**Glycine max GLYMA_13G061100 – Uncharacterized protein**

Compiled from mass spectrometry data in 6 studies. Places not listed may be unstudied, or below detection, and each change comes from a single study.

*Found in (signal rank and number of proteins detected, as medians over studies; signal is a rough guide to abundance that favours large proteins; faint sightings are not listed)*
alternative protein food — #810 of 4300 (1 study)
seed — #1400 of 3500 (1 study)
radicle — #1900 of 3100 (1 study)
leaf — #2600 of 4500 (2 studies, 200 to 4900)
root — #3200 of 5500 (1 study)